PA4233 (Probable major facilitator superfamily (MFS) transporter), Pseudomonas aeruginosa [Q9HWG1]

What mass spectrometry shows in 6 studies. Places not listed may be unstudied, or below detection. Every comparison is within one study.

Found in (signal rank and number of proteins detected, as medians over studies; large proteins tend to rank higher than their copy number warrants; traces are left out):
- cultured cells (Pseudomonas aeruginosa with Pseudomonas phage WCHPA-P1) [#1000 of 3400 (1 study)]
- cultured cells (Pseudomonas aeruginosa with Pseudomonas phage phiKZ) [#1700 of 3300 (1 study)]
- cultured cells [#1800 of 3300 (5 studies, 1400 to 2800)]
- intracellular in epithelial cells (Pseudomonas aeruginosa with Homo sapiens) [#2200 of 4200 (1 study)]

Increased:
- Pseudomonas aeruginosa clinical isolate LESB58 grown in cation-adjusted Mueller-Hinton broth; carbenicillin (4 h) vs untreated 4 h control: 1.8× (n=4)